**MSR1 – Arginine--tRNA ligase, mitochondrial, Saccharomyces cerevisiae**

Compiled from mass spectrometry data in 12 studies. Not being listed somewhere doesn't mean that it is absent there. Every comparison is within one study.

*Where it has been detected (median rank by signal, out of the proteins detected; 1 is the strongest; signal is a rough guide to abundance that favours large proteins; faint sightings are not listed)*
- cultured cells: #1900 of 3800 (10 studies, middle half 1300 to 2400)

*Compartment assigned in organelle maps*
- mitochondrion: yeast cells

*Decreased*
- nitrogen limitation (C/N 30) vs carbon limitation, in Saccharomyces cerevisiae chemostat cultures at dilution rate 0.2 per hour: 1.5-fold (n=2)
- nitrogen limitation (C/N 50) vs carbon limitation, in Saccharomyces cerevisiae chemostat cultures at dilution rate 0.2 per hour: 2.2-fold (n=2)
- nitrogen limitation (C/N 115) vs carbon limitation, in Saccharomyces cerevisiae chemostat cultures at dilution rate 0.2 per hour: 2.6-fold (n=2)

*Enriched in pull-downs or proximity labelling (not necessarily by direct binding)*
- FLAG-tagged Jlp2 pull-down vs HA-tagged Jlp2 control, in anti-FLAG pull-downs from Saccharomyces cerevisiae cells: quantified only in Jlp2-FLAG (n=4)